## Chlamydomonas reinhardtii Nab1 Nucleic acid binding protein

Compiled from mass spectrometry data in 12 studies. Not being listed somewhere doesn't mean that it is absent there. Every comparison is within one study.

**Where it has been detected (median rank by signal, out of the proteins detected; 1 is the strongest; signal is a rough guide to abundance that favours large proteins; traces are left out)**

  cultured cells [#440 of 1900 (11 studies, middle half 380 to 680)]

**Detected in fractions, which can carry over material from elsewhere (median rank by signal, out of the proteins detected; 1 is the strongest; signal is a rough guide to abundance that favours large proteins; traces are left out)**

  cultured cells, thylakoids [#460 of 2200 (1 study)]

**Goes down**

  high light for 24 h vs normal light [Chlamydomonas reinhardtii cells grown photoautotrophically in TP medium (strains CC-124, CC-125 and CC-4375 IFT46::YFP)]: 2x (n=12)